## Rrp7a – Ribosomal RNA-processing protein 7 homolog A in Rattus norvegicus

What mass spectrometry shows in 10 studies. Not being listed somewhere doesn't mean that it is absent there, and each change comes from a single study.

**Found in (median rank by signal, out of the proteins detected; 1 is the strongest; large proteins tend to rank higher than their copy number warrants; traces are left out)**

  heart primordium — no. 1500 of 7200 (1 study)
  R28 cells — no. 1300 of 4200 (1 study)
  primitive heart tube — no. 2200 of 7100 (1 study)
  INS-1 cells — no. 2100 of 5000 (1 study)
  RCS cells — no. 1700 of 3400 (1 study)
  INS-1E cells — no. 4100 of 10000 (1 study)
  bone marrow mesenchymal stromal cells — no. 3900 of 7300 (1 study)
  NR8383 cells — no. 4000 of 6000 (1 study)

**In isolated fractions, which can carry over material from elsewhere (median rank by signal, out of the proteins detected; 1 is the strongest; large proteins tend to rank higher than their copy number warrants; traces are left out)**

  INS-1E cells, nucleus — no. 900 of 9300 (1 study)

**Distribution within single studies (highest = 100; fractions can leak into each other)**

  fractions of INS-1E cells: nucleus 100, whole 7, membranes 2

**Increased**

  bile acid diet (1% w/w, 10 days) vs control diet [colonic epithelial cells isolated from male Wistar Munich rats]: 1.5x (n=5)
  24 h after oleic acid vs before treatment [lung tissue of rats]: 1.6x (n=3)
  Tbx18 transduction vs GFP transduction [neonatal rat ventricular myocytes in culture]: 1.5x (n=5)

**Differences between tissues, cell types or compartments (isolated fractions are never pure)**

  membrane fraction vs total lysate [Rattus norvegicus INS-1E cells]: 3.9x lower (n=3)
  nucleus vs total lysate [Rattus norvegicus INS-1E cells]: 12x higher (n=3)